# yqhY (Uncharacterized protein YqhY) in Bacillus subtilis

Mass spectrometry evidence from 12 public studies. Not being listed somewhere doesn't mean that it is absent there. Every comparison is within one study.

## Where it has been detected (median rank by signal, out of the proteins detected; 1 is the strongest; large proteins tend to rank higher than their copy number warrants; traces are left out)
- cultured cells [no. 410 of 1700 (7 studies, 280 to 860)]
- spores and germinating cells [no. 410 of 1500 (1 study)]
- pellicle biofilm [no. 780 of 2500 (1 study)]
- spores [no. 620 of 1500 (2 studies, 620 to 630)]

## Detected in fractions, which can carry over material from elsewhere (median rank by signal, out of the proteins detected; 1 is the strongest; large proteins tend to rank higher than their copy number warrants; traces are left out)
- cultured cells, soluble fraction [no. 220 of 1700 (1 study)]
- cultured cells, cytosol [no. 190 of 1100 (1 study)]